TG 16:1_18:1_20:1

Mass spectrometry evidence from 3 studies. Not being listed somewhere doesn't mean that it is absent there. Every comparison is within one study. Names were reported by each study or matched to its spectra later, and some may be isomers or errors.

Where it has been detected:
  HEK293 cells (Homo sapiens) — 1 study
  CD8+ T cells (Mus musculus) — 1 study

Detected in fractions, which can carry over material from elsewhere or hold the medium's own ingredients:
  skeletal muscle, mitochondria (Mus musculus) — 1 study